## Streptomyces coelicolor SCO2822 – Decarboxylase

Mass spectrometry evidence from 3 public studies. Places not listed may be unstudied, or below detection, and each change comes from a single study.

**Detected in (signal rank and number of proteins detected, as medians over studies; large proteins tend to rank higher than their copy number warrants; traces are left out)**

- cultured cells: rank 950 of 1800 (3 studies, 17 to 1200)

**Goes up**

- mycelium of Streptomyces coelicolor M1152 from batch fermentations | 65 h vs 33 h after inoculation (after vs before phosphate depletion) | 4.1× (n=3)

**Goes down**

- Streptomyces coelicolor colonies grown on SFM agar | strain 2H1A vs wild type | 1.6× (n=3)
- Streptomyces coelicolor colonies grown on SFM agar | strain 2H1I vs wild type | 23× (n=3)
- Streptomyces coelicolor colonies grown on SFM agar | strain 8H1B vs wild type | 1.7× (n=3)
- Streptomyces coelicolor colonies grown on SFM agar | strain 9H1A vs wild type | 30× (n=3)
- Streptomyces coelicolor colonies grown on SFM agar | strain 9H1B vs wild type | 1.7× (n=3)